# Coniferyl aldehyde

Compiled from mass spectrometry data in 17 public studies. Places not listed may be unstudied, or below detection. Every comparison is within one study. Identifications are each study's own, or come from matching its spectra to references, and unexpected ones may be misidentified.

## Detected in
plant tissue (Arundina graminifolia)	1 study
plant tissue (Bassia scoparia)	1 study
pickles (Cucumis sativus)	1 study
plant extract (Euphorbiaceae)	1 study
feces (Homo sapiens)	1 study
jejunum lumen (Homo sapiens)	1 study
HEK293T cells (Homo sapiens)	1 study
plant tissue (Ilex latifolia)	1 study
plant tissue (Laurus nobilis)	1 study
mixed tissues (Oryza sativa)	1 study
flag leaf (Oryza sativa)	1 study
leaf (Oryza sativa)	1 study
several tissues (Osmanthus fragrans)	1 study
plant tissue (Passiflora edulis)	1 study
fruit (Phoenix dactylifera)	1 study
plant tissue (Quercus aliena)	1 study
plant tissue (Rosa multiflora)	1 study
plant tissue (Scutellaria barbata)	1 study
plant tissue (Selaginella moellendorffii)	1 study
herbarium specimen (Solanum)	1 study
herbarium specimen (Solanum asperum)	1 study
herbarium specimen (Solanum caavurana)	1 study
tuber skin (Solanum tuberosum with Colletotrichum coccodes)	1 study
several tissues (Solidago canadensis)	1 study
mixed tissues (Taxus wallichiana)	1 study
sea spray aerosol (microbial community)	1 study
wood (microbial community)	1 study
bike and helmet surfaces (microbial community)	1 study
environmental samples (microbial community)	1 study
built environment surfaces (microbial community with Homo sapiens)	1 study

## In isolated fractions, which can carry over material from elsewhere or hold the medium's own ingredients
stromatolite barrage pool water, dissolved organic matter (microbial community)	1 study